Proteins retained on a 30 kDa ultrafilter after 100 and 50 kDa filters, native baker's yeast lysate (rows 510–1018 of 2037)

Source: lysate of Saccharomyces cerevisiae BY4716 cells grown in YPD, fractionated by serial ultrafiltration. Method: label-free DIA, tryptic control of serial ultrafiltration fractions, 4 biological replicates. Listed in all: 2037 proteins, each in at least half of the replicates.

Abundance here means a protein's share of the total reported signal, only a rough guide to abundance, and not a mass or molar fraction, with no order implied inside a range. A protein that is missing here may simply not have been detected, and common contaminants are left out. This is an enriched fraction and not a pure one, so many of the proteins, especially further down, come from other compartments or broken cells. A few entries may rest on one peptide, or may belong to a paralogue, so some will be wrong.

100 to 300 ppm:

| gene name | description |
| --- | --- |
| ABP140 | tRNA(Thr) (cytosine(32)-N(3))-methyltransferase |
| ACF4 | Assembly-complementing factor 4 |
| ADD37 | Alpha1-proteinase inhibitor-degradation deficient protein 37 |
| ALF1 | Tubulin-specific chaperone B |
| APL6 | AP-3 complex subunit beta |
| ARI1 | NADPH-dependent aldehyde reductase ARI1 |
| ATP14 | ATP synthase subunit H, mitochondrial |
| ATP2 | ATP synthase subunit beta, mitochondrial |
| ATP5 | ATP synthase subunit 5, mitochondrial |
| BEM1 | Bud emergence protein 1 |
| BEM2 | GTPase-activating protein BEM2/IPL2 |
| BNI5 | Bud neck protein 5 |
| BOI2 | BEM1-interacting protein 2 |
| BOL1 | BolA-like protein 1 |
| BSP1 | F-actin capping regulator BSP1 |
| BUD14 | Bud site selection protein 14 |
| BUD21 | U3 small nucleolar RNA-associated protein 16 |
| BUG1 | Binder of USO1 and GRH1 protein 1 |
| BUR6 | Negative cofactor 2 complex subunit alpha |
| CAM1 | Elongation factor 1-gamma 1 |
| CCP1 | Cytochrome c peroxidase, mitochondrial |
| CCT4 | T-complex protein 1 subunit delta |
| CCT6 | T-complex protein 1 subunit zeta |
| CDC14 | Tyrosine-protein phosphatase CDC14 |
| CDC31 | Cell division control protein 31 |
| CEX1 | Cytoplasmic export protein 1 |
| CNA1 | Serine/threonine-protein phosphatase 2B catalytic subunit A1 |
| CNS1 | Hsp70/Hsp90 co-chaperone CNS1 |
| COP1 | Coatomer subunit alpha |
| COX17 | Cytochrome c oxidase copper chaperone |
| COX6 | Cytochrome c oxidase subunit 6, mitochondrial |
| CPR2 | Peptidyl-prolyl cis-trans isomerase B |
| CSL4 | Exosome complex component CSL4 |
| CTR9 | RNA polymerase-associated protein CTR9 |
| CUP1-1/CUP1-2 | Copper metallothionein 1-1 |
| CWC24 | Pre-mRNA-splicing factor CWC24 |
| CWC25 | Pre-mRNA-splicing factor CWC25 |
| CYS4 | Cystathionine beta-synthase |
| DAP1 | Damage response protein 1 |
| DLD3 | D-2-hydroxyglutarate--pyruvate transhydrogenase DLD3 |
| DRE2 | Fe-S cluster assembly protein DRE2 |
| DST1 | Transcription elongation factor S-II |
| ECM1 | Shuttling pre-60S factor ECM1 |
| EFR3 | Protein EFR3 |
| END3 | Actin cytoskeleton-regulatory complex protein END3 |
| ENP1 | Essential nuclear protein 1 |
| ERG6 | Sterol 24-C-methyltransferase ERG6 |
| FLC1 | Flavin carrier protein 1 |
| FPR4 | FK506-binding protein 4 |
| FUR1 | Uracil phosphoribosyltransferase |
| GAL11 | Mediator of RNA polymerase II transcription subunit 15 |
| GCN20 | Protein GCN20 |
| GFD1 | mRNA transport factor GFD1 |
| GIM4 | Prefoldin subunit 2 |
| GLN1 | Glutamine synthetase |
| GLN4 | Glutamine--tRNA ligase |
| GPM3 | Phosphoglycerate mutase 3 |
| GRH1 | GRASP65 homolog protein 1 |
| GTS1 | Protein GTS1 |
| HBN1 | Putative nitroreductase HBN1 |
| HER1 | HMG2-induced ER-remodeling protein 1 |
| HHO1 | Histone H1 |
| HMO1 | High mobility group protein 1 |
| HOM6 | Homoserine dehydrogenase |
| HPC2 | Histone promoter control protein 2 |
| HRB1 | Serine/arginine (SR)-type shuttling mRNA binding protein HRB1 |
| HSP150 | Cell wall mannoprotein HSP150 |
| HUG1 | MEC1-mediated checkpoint protein HUG1 |
| IVY1 | Protein IVY1 |
| KCS1 | Inositol hexakisphosphate kinase 1 |
| KES1 | Oxysterol-binding protein homolog 4 |
| KIC1 | Serine/threonine-protein kinase KIC1 |
| KRE9 | Cell wall synthesis protein KRE9 |
| KRS1 | Lysine--tRNA ligase, cytoplasmic |
| LAS17 | Proline-rich protein LAS17 |
| LCL2 | Long chronological lifespan protein 2 |
| LSP1 | Sphingolipid long chain base-responsive protein LSP1 |
| MCK1 | Protein kinase MCK1 |
| MEH1 | Protein MEH1 |
| MHP1 | MAP-homologous protein 1 |
| MIG1 | Regulatory protein MIG1 |
| MIX23 | Mitochondrial intermembrane space cysteine motif-containing protein MIX23 |
| MLC2 | Myosin light chain 2 |
| MRN1 | RNA-binding protein MRN1 |
| MSC3 | Meiotic sister-chromatid recombination protein 3 |
| MYO3 | Myosin-3 |
| NAP1 | Nucleosome assembly protein |
| NGR1 | Negative growth regulatory protein NGR1 |
| NOP1 | rRNA 2'-O-methyltransferase fibrillarin |
| NOP16 | Nucleolar protein 16 |
| NTC20 | Pre-mRNA-splicing factor NTC20 |
| NUM1 | Nuclear migration protein NUM1 |
| NUP100 | Nucleoporin NUP100/NSP100 |
| NUP159 | Nucleoporin NUP159 |
| NVJ2 | Nucleus-vacuole junction protein 2 |
| PAA1 | Polyamine N-acetyltransferase 1 |
| PAL1 | Protein PAL1 |
| PAM1 | Protein PAM1 |
| PBS2 | MAP kinase kinase PBS2 |
| PEP4 | Saccharopepsin |
| PET10 | Protein PET10 |
| PHO4 | Phosphate system positive regulatory protein PHO4 |
| PMU1 | Probable phosphoglycerate mutase PMU1 |
| POB3 | FACT complex subunit POB3 |
| POP2 | Poly(A) ribonuclease POP2 |
| PRE10 | Probable proteasome subunit alpha type-7 |
| PRX1 | Peroxiredoxin PRX1, mitochondrial |
| PSP2 | Protein PSP2 |
| RAS1 | Ras-like protein 1 |
| RET2 | Coatomer subunit delta |
| RFA2 | Replication factor A protein 2 |
| RGA2 | Rho-type GTPase-activating protein 2 |
| RHO5 | GTP-binding protein RHO5 |
| RIX1 | Pre-rRNA-processing protein RIX1 |
| RNA1 | Ran GTPase-activating protein 1 |
| RNA15 | mRNA 3'-end-processing protein RNA15 |
| ROD1 | Protein ROD1 |
| RPB4 | DNA-directed RNA polymerase II subunit RPB4 |
| RPB9 | DNA-directed RNA polymerase II subunit RPB9 |
| RPC11 | DNA-directed RNA polymerase III subunit RPC10 |
| RPL21A | Large ribosomal subunit protein eL21A |
| RPL26B | Large ribosomal subunit protein uL24B |
| RPL34B | Large ribosomal subunit protein eL34B |
| RPL4A | Large ribosomal subunit protein uL4A |
| RPL4B | Large ribosomal subunit protein uL4B |
| RPL6A | Large ribosomal subunit protein eL6A |
| RPS1A | Small ribosomal subunit protein eS1A |
| RPS24A/RPS24B | Small ribosomal subunit protein eS24A |
| RPS3 | Small ribosomal subunit protein uS3 |
| RPS5 | Small ribosomal subunit protein uS7 |
| RPS7A | Small ribosomal subunit protein eS7A |
| RPT6 | 26S proteasome regulatory subunit 8 homolog |
| RRP14 | Ribosomal RNA-processing protein 14 |
| RRP15 | Ribosomal RNA-processing protein 15 |
| RUB1 | NEDD8-like protein RUB1 |
| SAM1 | S-adenosylmethionine synthase 1 |
| SAS10 | Something about silencing protein 10 |
| SCW10 | Probable family 17 glucosidase SCW10 |
| SCY1 | Protein kinase-like protein SCY1 |
| SDC1 | COMPASS component SDC1 |
| SEC14 | SEC14 cytosolic factor |
| SEC23 | Protein transport protein SEC23 |
| SEC65 | Signal recognition particle subunit SEC65 |
| SEG1 | Eisosome protein SEG1 |
| SEG2 | Eisosome protein SEG2 |
| SGM1 | Protein SGM1 |
| SIN3 | Transcriptional regulatory protein SIN3 |
| SIS2 | Phosphopantothenoylcysteine decarboxylase subunit SIS2 |
| SIT4 | Serine/threonine-protein phosphatase PP1-1 |
| SLF1 | Protein SLF1 |
| SLX9 | Ribosome biogenesis protein SLX9 |
| SNQ2 | Protein SNQ2 |
| SNU13 | 13 kDa ribonucleoprotein-associated protein |
| SOK1 | Protein SOK1 |
| SOL2 | 6-phosphogluconolactonase-like protein 2 |
| SPC19 | DASH complex subunit SPC19 |
| SPC24 | Kinetochore protein SPC24 |
| SRC1 | Inner nuclear membrane protein SRC1 |
| SRP40 | Suppressor protein SRP40 |
| SSP120 | Protein SSP120 |
| STB1 | Protein STB1 |
| SYF2 | Pre-mRNA-splicing factor SYF2 |
| TAF12 | SAGA complex/transcription factor TFIID complex subunit TAF12 |
| TAF14 | Transcription initiation factor TFIID subunit 14 |
| TAH1 | TPR repeat-containing protein associated with Hsp90 |
| TCO89 | Target of rapamycin complex 1 subunit TCO89 |
| TIM13 | Mitochondrial import inner membrane translocase subunit TIM13 |
| TMA17 | Translation machinery-associated protein 17 |
| TUM1 | Thiosulfate sulfurtransferase TUM1 |
| TWF1 | Twinfilin-1 |
| UGA3 | Transcriptional activator protein UGA3 |
| URA1 | Dihydroorotate dehydrogenase (fumarate) |
| URA3 | Orotidine 5'-phosphate decarboxylase |
| UTP14 | U3 small nucleolar RNA-associated protein 14 |
| VHS3 | Phosphopantothenoylcysteine decarboxylase subunit VHS3 |
| VMA2 | V-type proton ATPase subunit B |
| VPS5 | Vacuolar protein sorting-associated protein 5 |
| WHI3 | Protein WHI3 |
| XKS1 | Xylulose kinase |
| YBL036C | Pyridoxal phosphate homeostasis protein |
| YBR062C | Uncharacterized RING finger protein YBR062C |
| YBR197C | Uncharacterized protein YBR197C |
| YCL012C | UPF0357 protein YCL012C |
| YER034W | Uncharacterized protein YER034W |
| YER079W | Uncharacterized protein YER079W |
| YET1 | Endoplasmic reticulum transmembrane protein 1 |
| YFH1 | Frataxin homolog, mitochondrial |
| YFR016C | Uncharacterized protein YFR016C |
| YGR054W | Eukaryotic translation initiation factor 2A |
| YHB1 | Flavohemoprotein |
| YLR361C-A | Uncharacterized protein YLR361C-A |
| YNL108C | Uncharacterized protein YNL108C |
| YPR172W | Pyridoxamine 5'-phosphate oxidase homolog |
| YPT52 | GTP-binding protein YPT52 |
| YRA2 | RNA annealing protein YRA2 |
| YUH1 | Ubiquitin carboxyl-terminal hydrolase YUH1 |

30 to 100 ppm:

| gene name | description |
| --- | --- |
| ABD1 | mRNA cap guanine-N(7) methyltransferase |
| ABF1 | ARS-binding factor 1 |
| ACS2 | Acetyl-coenzyme A synthetase 2 |
| ADE57 | Bifunctional purine biosynthetic protein ADE5,7 |
| AIM41 | Altered inheritance of mitochondria protein 41, mitochondrial |
| AIP1 | Actin-interacting protein 1 |
| ALE1 | Lysophospholipid acyltransferase |
| ALR1 | Magnesium transporter ALR1 |
| APD1 | Actin patches distal protein 1 |
| APL5 | AP-3 complex subunit delta |
| ARA2 | D-arabinose 1-dehydrogenase |
| ARB1 | ABC transporter ATP-binding protein ARB1 |
| ARE2 | Sterol O-acyltransferase 2 |
| ARO2 | Chorismate synthase ARO2 |
| ARO4 | Phospho-2-dehydro-3-deoxyheptonate aldolase, tyrosine-inhibited |
| ARP5 | Actin-related protein 5 |
| ARP8 | Actin-like protein ARP8 |
| ASK1 | DASH complex subunit ASK1 |
| ATP15 | ATP synthase subunit epsilon, mitochondrial |
| BDF1 | Bromodomain-containing factor 1 |
| BDP1 | Transcription factor TFIIIB component B'' |
| BEM3 | GTPase-activating protein BEM3 |
| BOI1 | BEM1-interacting protein 1 |
| BRO1 | Vacuolar-sorting protein BRO1 |
| BUD13 | Pre-mRNA-splicing factor CWC26 |
| BUD27 | Bud site selection protein 27 |
| BUD3 | Bud site selection protein 3 |
| CAB3 | Coenzyme A biosynthesis protein 3 |
| CBC2 | Nuclear cap-binding protein subunit 2 |
| CBF5 | H/ACA ribonucleoprotein complex subunit CBF5 |
| CDC11 | Cell division control protein 11 |
| CDC12 | Cell division control protein 12 |
| CDC8 | Thymidylate kinase |
| CET1 | mRNA-capping enzyme subunit beta |
| CLU1 | Clustered mitochondria protein 1 |
| CMK2 | Calcium/calmodulin-dependent protein kinase II |
| CMP2 | Serine/threonine-protein phosphatase 2B catalytic subunit A2 |
| COX4 | Cytochrome c oxidase subunit 4, mitochondrial |
| CRH1 | Congo red hypersensitive protein 1 |
| CRM1 | Exportin-1 |
| CSA1 | CDC5 pindle pole body anchor protein 1 |
| CTR1 | Copper transport protein CTR1 |
| CTS1 | Endochitinase |
| CUS2 | Cold sensitive U2 snRNA suppressor 2 |
| CWC15 | Pre-mRNA-splicing factor CWC15 |
| DAD1 | DASH complex subunit DAD1 |
| DAK1 | Dihydroxyacetone kinase 1 |
| DDI1 | DNA damage-inducible protein 1 |
| DED1 | ATP-dependent RNA helicase DED1 |
| DID4 | DOA4-independent degradation protein 4 |
| DOG2 | 2-deoxyglucose-6-phosphate phosphatase 2 |
| DPB3 | DNA polymerase epsilon subunit C |
| ECM19 | Protein ECM19 |
| ECM21 | Protein ECM21 |
| ECM25 | Protein ECM25 |
| ECM33 | Cell wall protein ECM33 |
| ERB1 | Ribosome biogenesis protein ERB1 |
| ESF1 | Pre-rRNA-processing protein ESF1 |
| ETT1 | Enhancer of translation termination 1 |
| FAA4 | Long-chain-fatty-acid--CoA ligase 4 |
| FAP7 | Adenylate kinase isoenzyme 6 homolog FAP7 |
| FAR8 | Factor arrest protein 8 |
| FCF2 | rRNA-processing protein FCF2 |
| FIP1 | Pre-mRNA polyadenylation factor FIP1 |
| FKH2 | Fork head protein homolog 2 |
| FLC3 | Putative flavin carrier protein 3 |
| FSH1 | Family of serine hydrolases 1 |
| FYV6 | Protein FYV6 |
| FZF1 | Zinc finger protein FZF1 |
| GCG1 | Glutathione-specific gamma-glutamylcyclotransferase |
| GCY1 | Glycerol 2-dehydrogenase (NADP(+)) |
| GGA1 | ADP-ribosylation factor-binding protein GGA1 |
| GGA2 | ADP-ribosylation factor-binding protein GGA2 |
| GIP3 | GLC7-interacting protein 3 |
| GLC7 | Serine/threonine-protein phosphatase PP1-2 |
| GLK1 | Glucokinase-1 |
| GLO4 | Hydroxyacylglutathione hydrolase, mitochondrial |
| GOR1 | Glyoxylate reductase 1 |
| GOS1 | Golgi SNAP receptor complex member 1 |
| GPM2 | Phosphoglycerate mutase 2 |
| GRX7 | Monothiol glutaredoxin-7 |
| GYL1 | Probable GTPase-activating protein GYL1 |
| GYP5 | GTPase-activating protein GYP5 |
| HCA4 | ATP-dependent RNA helicase HCA4 |
| HEK2 | Heterogeneous nuclear rnp K-like protein 2 |
| HEL2 | E3 ubiquitin-protein ligase HEL2 |
| HEM4 | Uroporphyrinogen-III synthase |
| HMG2 | 3-hydroxy-3-methylglutaryl-coenzyme A reductase 2 |
| HOT13 | Helper of Tim protein 13 |
| HRR25 | Casein kinase I homolog HRR25 |
| HRT1 | RING-box protein HRT1 |
| HSF1 | Heat shock transcription factor |
| IDH2 | Isocitrate dehydrogenase [NAD] subunit 2, mitochondrial |
| IES2 | Ino eighty subunit 2 |
| IES4 | Ino eighty subunit 4 |
| IES5 | Ino eighty subunit 5 |
| IOC3 | ISWI one complex protein 3 |
| ISA2 | Iron-sulfur assembly protein 2 |
| JSN1 | Protein JSN1 |
| KEL1 | Kelch repeat-containing protein 1 |
| KRE6 | Beta-glucan synthesis-associated protein KRE6 |
| KSP1 | Serine/threonine-protein kinase KSP1 |
| KTR1 | Alpha-1,2 mannosyltransferase KTR1 |
| LEO1 | RNA polymerase-associated protein LEO1 |
| LEU2 | 3-isopropylmalate dehydrogenase |
| LRP1 | Exosome complex protein LRP1 |
| LSM7 | LSM complex subunit LSM7 |
| LYS12 | Homoisocitrate dehydrogenase, mitochondrial |
| MAK21 | Ribosome biogenesis protein MAK21 |
| MCA1 | Metacaspase-1 |
| MCR1 | NADH-cytochrome b5 reductase 2 |
| MDE1 | Methylthioribulose-1-phosphate dehydratase |
| MET6 | 5-methyltetrahydropteroyltriglutamate--homocysteine methyltransferase |
| MGM101 | Mitochondrial genome maintenance protein MGM101 |
| MIC19 | MICOS complex subunit MIC19 |
| MIX17 | Mitochondrial intermembrane space cysteine motif-containing protein MIX17 |
| MKK2 | MAP kinase kinase MKK2/SSP33 |
| MOT1 | TATA-binding protein-associated factor MOT1 |
| MPP10 | U3 small nucleolar RNA-associated protein MPP10 |
| MRH1 | Protein MRH1 |
| MSN2 | Zinc finger protein MSN2 |
| MSS4 | Phosphatidylinositol 4-phosphate 5-kinase MSS4 |
| MTC1 | Maintenance of telomere capping protein 1 |
| MTR4 | ATP-dependent RNA helicase DOB1 |
| NAS2 | Probable 26S proteasome regulatory subunit p27 |
| NBP2 | NAP1-binding protein 2 |
| NBR9 | Endonuclease NBR9 |
| NGG1 | SAGA complex subunit NGG1 |
| NHA1 | Na(+)/H(+) antiporter |
| NIP1 | Eukaryotic translation initiation factor 3 subunit C |
| NOP12 | Nucleolar protein 12 |
| NOP2 | 25S rRNA (cytosine(2870)-C(5))-methyltransferase |
| NOP53 | Ribosome biogenesis protein NOP53 |
| NOP56 | Nucleolar protein 56 |
| NOT5 | General negative regulator of transcription subunit 5 |
| NPA3 | GPN-loop GTPase 1 |
| NPC2 | Phosphatidylglycerol/phosphatidylinositol transfer protein |
| NPL6 | Chromatin structure-remodeling complex subunit RSC7 |
| NPR1 | Nitrogen permease reactivator protein |
| NSG1 | Protein NSG1 |
| NUP53 | Nucleoporin NUP53 |
| NUP57 | Nucleoporin NUP57 |
| NUT2 | Mediator of RNA polymerase II transcription subunit 10 |
| OM45 | Mitochondrial outer membrane protein OM45 |
| OSH7 | Oxysterol-binding protein homolog 7 |
| OTU1 | Ubiquitin thioesterase OTU1 |
| PAC10 | Prefoldin subunit 3 |
| PAI3 | Protease A inhibitor 3 |
| PAN3 | PAN2-PAN3 deadenylation complex subunit PAN3 |
| PCS60 | Oxalate--CoA ligase |
| PDB1 | Pyruvate dehydrogenase E1 component subunit beta, mitochondrial |
| PDP3 | NuA3 HAT complex component PDP3 |
| PDX1 | Pyruvate dehydrogenase complex protein X component, mitochondrial |
| PET191 | Mitochondrial protein PET191 |
| PET9 | ADP,ATP carrier protein 2 |
| PEX19 | Peroxisomal membrane protein import receptor PEX19 |
| PEX30 | Peroxisomal membrane protein PEX30 |
| PFK1 | ATP-dependent 6-phosphofructokinase subunit alpha |
| PFK26 | 6-phosphofructo-2-kinase 1 |
| PIB1 | E3 ubiquitin-protein ligase PIB1 |
| PIL1 | Sphingolipid long chain base-responsive protein PIL1 |
| PNO1 | Pre-rRNA-processing protein PNO1 |
| POL1 | DNA polymerase alpha catalytic subunit A |
| POR1 | Non-selective voltage-gated ion channel 1 |
| PPH21 | Serine/threonine-protein phosphatase PP2A-1 catalytic subunit |
| PRB1 | Cerevisin |
| PRE9 | Proteasome subunit alpha type-3 |
| PRO1 | Glutamate 5-kinase |
| PRY2 | Protein PRY2 |
| PSH1 | RING finger protein PSH1 |
| PSP1 | Protein PSP1 |
| PSR1 | Phosphatase PSR1 |
| PTC3 | Protein phosphatase 2C homolog 3 |
| PUS1 | tRNA pseudouridine synthase 1 |
| PWP1 | Periodic tryptophan protein 1 |
| PXL1 | Paxillin-like protein 1 |
| RAD14 | DNA repair protein RAD14 |
| RAD52 | DNA repair and recombination protein RAD52 |
| RAP1 | DNA-binding protein RAP1 |
| RCR2 | Protein RCR2 |
| RDS3 | Pre-mRNA-splicing factor RDS3 |
| REH1 | Cytoplasmic 60S subunit biogenesis factor REH1 |
| RFA3 | Replication factor A protein 3 |
| RFM1 | Repression factor of MSEs protein 1 |
| RGI1 | Respiratory growth induced protein 1 |
| RHO1 | GTP-binding protein RHO1 |
| RIM1 | Single-stranded DNA-binding protein RIM1, mitochondrial |
| RIX7 | Ribosome biogenesis ATPase RIX7 |
| RLF2 | Chromatin assembly factor 1 subunit A |
| RLP24 | Ribosome biogenesis protein RLP24 |
| RLP7 | Ribosome biogenesis protein RLP7 |
| RNR1 | Ribonucleoside-diphosphate reductase large chain 1 |
| ROM2 | RHO1 GDP-GTP exchange protein 2 |
| RPA135 | DNA-directed RNA polymerase I subunit RPA135 |
| RPA43 | DNA-directed RNA polymerase I subunit RPA43 |
| RPA49 | DNA-directed RNA polymerase I subunit RPA49 |
| RPC40 | DNA-directed RNA polymerases I and III subunit RPAC1 |
| RPC53 | DNA-directed RNA polymerase III subunit RPC4 |
| RPH1 | DNA damage-responsive transcriptional repressor RPH1 |
| RPL11A/RPL11B | Large ribosomal subunit protein uL5A |
| RPL19A/RPL19B | Large ribosomal subunit protein eL19A |
| RPL1A/RPL1B | Large ribosomal subunit protein uL1A |
| RPL23A/RPL23B | Large ribosomal subunit protein uL14A |
| RPL24A | Large ribosomal subunit protein eL24A |
| RPL24B | Large ribosomal subunit protein eL24B |
| RPL35A/RPL35B | Large ribosomal subunit protein uL29A |
| RPL38 | Large ribosomal subunit protein eL38 |
| RPL6B | Large ribosomal subunit protein eL6B |
| RPN6 | 26S proteasome regulatory subunit RPN6 |
| RPS0A | Small ribosomal subunit protein uS2A |
| RPS14A | Small ribosomal subunit protein uS11A |
| RPS15 | Small ribosomal subunit protein uS19 |
| RPS16A/RPS16B | Small ribosomal subunit protein uS9A |
| RPS17A/RPS17B | Small ribosomal subunit protein eS17A |
| RPS2 | Small ribosomal subunit protein uS5 |
| RPS26A | Small ribosomal subunit protein eS26A |
| RPS31 | Ubiquitin-ribosomal protein eS31 fusion protein |
| RPS6A/RPS6B | Small ribosomal subunit protein eS6A |
| RPT4 | 26S proteasome subunit RPT4 |
| RRB1 | Ribosome assembly protein RRB1 |
| RRP36 | rRNA biogenesis protein RRP36 |
| RSA4 | Ribosome assembly protein 4 |
| RSP5 | E3 ubiquitin-protein ligase RSP5 |
| RSR1 | Ras-related protein RSR1 |
| RTS1 | Serine/threonine-protein phosphatase 2A 56 kDa regulatory subunit delta isoform |
| RTT102 | Regulator of Ty1 transposition protein 102 |
| RUP1 | UBA domain-containing protein RUP1 |
| SAG1 | Alpha-agglutinin |
| SBE22 | Protein SBE22 |
| SCD5 | Protein SCD5 |
| SCP1 | Transgelin |
| SCS7 | Ceramide very long chain fatty acid hydroxylase SCS7 |
| SCW11 | Probable family 17 glucosidase SCW11 |
| SDH7 | Succinate dehydrogenase assembly factor 3, mitochondrial |
| SDH8 | Succinate dehydrogenase assembly factor 4, mitochondrial |
| SDS22 | Protein phosphatase 1 regulatory subunit SDS22 |
| SEC21 | Coatomer subunit gamma |
| SEC4 | Ras-related protein SEC4 |
| SER2 | Phosphoserine phosphatase |
| SES1 | Serine--tRNA ligase, cytoplasmic |
| SET3 | SET domain-containing protein 3 |
| SFA1 | S-(hydroxymethyl)glutathione dehydrogenase |
| SFL1 | Flocculation suppression protein |
| SGF29 | SAGA complex subunit SGF29 |
| SGN1 | RNA-binding protein SGN1 |
| SHM1 | Serine hydroxymethyltransferase, mitochondrial |
| SHM2 | Serine hydroxymethyltransferase, cytosolic |
| SIR4 | Regulatory protein SIR4 |
| SKG3 | Protein SKG3 |
| SKG6 | Protein SKG6 |
| SKO1 | CRE-binding bZIP protein SKO1 |
| SLG1 | Protein SLG1 |
| SLK19 | Kinetochore protein SLK19 |
| SLY1 | Protein SLY1 |
| SMD3 | Small nuclear ribonucleoprotein Sm D3 |
| SML1 | Ribonucleotide reductase inhibitor protein SML1 |
| SMX2 | Small nuclear ribonucleoprotein G |
| SNF6 | Transcription regulatory protein SNF6 |
| SPB1 | 27S pre-rRNA (guanosine(2922)-2'-O)-methyltransferase |
| SPC110 | Spindle pole body component 110 |
| SPE3 | Spermidine synthase SPE3 |
| SPT5 | Transcription elongation factor SPT5 |
| SRB7 | Mediator of RNA polymerase II transcription subunit 21 |
| SRV2 | Adenylyl cyclase-associated protein |
| SSA4 | Heat shock protein SSA4 |
| SSS1 | Protein transport protein SSS1 |
| STE3 | Pheromone a factor receptor |
| STH1 | Nuclear protein STH1/NPS1 |
| SUM1 | Suppressor of mar1-1 protein |
| SUN4 | Probable secreted beta-glucosidase SUN4 |
| SUP45 | Eukaryotic peptide chain release factor subunit 1 |
| SYN8 | Syntaxin-8 |
| TAF10 | SAGA complex/transcription factor TFIID complex subunit TAF10 |
| TAF4 | Transcription initiation factor TFIID subunit 4 |
| TDA1 | Serine/threonine-protein kinase TDA1 |
| TDA11 | Topoisomerase I damage affected protein 11 |
| TFB3 | RNA polymerase II transcription factor B subunit 3 |
| TFS1 | Carboxypeptidase Y inhibitor |
| TIF6 | Eukaryotic translation initiation factor 6 |
| TLG1 | t-SNARE affecting a late Golgi compartment protein 1 |
| TOA2 | Transcription initiation factor IIA subunit 2 |
| TOM40 | Mitochondrial import receptor subunit TOM40 |
| TY1A-JR1/TY1A-LR3/TY1A-ML2/… | Transposon Ty1-JR1 Gag polyprotein |
| TY1A-ML1 | Transposon Ty1-ML1 Gag polyprotein |
| TY1A-OL | Transposon Ty1-OL Gag polyprotein |
| TY1B-BL | Transposon Ty1-BL Gag-Pol polyprotein |
| UBX5 | UBX domain-containing protein 5 |
| UBX7 | UBX domain-containing protein 7 |
| UFD1 | Ubiquitin fusion degradation protein 1 |
| UME6 | Transcriptional regulatory protein UME6 |
| UMP1 | Proteasome maturation factor UMP1 |
| URM1 | Ubiquitin-related modifier 1 |
| UTP11 | U3 small nucleolar RNA-associated protein 11 |
| UTR4 | Enolase-phosphatase E1 |
| VAM3 | Syntaxin VAM3 |
| VAM7 | Vacuolar morphogenesis protein 7 |
| VIP1 | Inositol hexakisphosphate and diphosphoinositol-pentakisphosphate kinase |
| VPS1 | Vacuolar protein sorting-associated protein 1 |
| VPS21 | Vacuolar protein sorting-associated protein 21 |
| VPS60 | Vacuolar protein-sorting-associated protein 60 |
| WSC2 | Cell wall integrity and stress response component 2 |
| YCR016W | Uncharacterized protein YCR016W |
| YCR087C-A | UPF0743 protein YCR087C-A |
| YDR239C | Uncharacterized protein YDR239C |
| YGL039W | Putative uncharacterized oxidoreductase YGL039W |
| YGP1 | Protein YGP1 |
| YHR097C | Uncharacterized protein YHR097C |
| YHR138C | Uncharacterized protein YHR138C |
| YNK1 | Nucleoside diphosphate kinase |
| YOR020W-A | Uncharacterized protein YOR020W-A |
| YSC84 | Protein YSC84 |
| YTA7 | ATPase histone chaperone YTA7 |
| ZIM17 | Mitochondrial protein import protein ZIM17 |